**Negative-mode polar metabolites in uninfected Prochlorococcus MED4 cultures at 12 hours**

Uninfected, non-axenic cultures of the marine cyanobacterium Prochlorococcus marinus MED4 were filtered 12 hours into the experiment. A targeted panel of polar metabolites was measured by HILIC LC-MS in negative mode. Prochlorococcus uses sucrose and glucosylglycerol as compatible solutes to balance the salt of seawater.

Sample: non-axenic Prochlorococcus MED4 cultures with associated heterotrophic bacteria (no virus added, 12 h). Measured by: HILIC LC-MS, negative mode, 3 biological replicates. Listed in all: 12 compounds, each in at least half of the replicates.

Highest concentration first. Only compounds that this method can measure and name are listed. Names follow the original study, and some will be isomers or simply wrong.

1. Sucrose
2. 2-Oxoglutaric acid
3. Fructose 6-phosphate
4. AMP
5. Thymine  detected in 2 of 3
6. Trehalose
7. N-Acetylglutamic acid
8. UDP-N-acetylglucosamine
9. Inosine
10. Cysteic acid
11. Threonic acid  detected in 2 of 3
12. Gluconic acid

Among the compounds measured in this panel, sucrose is by far the most abundant, in line with its role as an osmolyte. 2-Oxoglutarate, fructose 6-phosphate and AMP follow. Heterotrophic bacteria in the culture also contribute to these pools.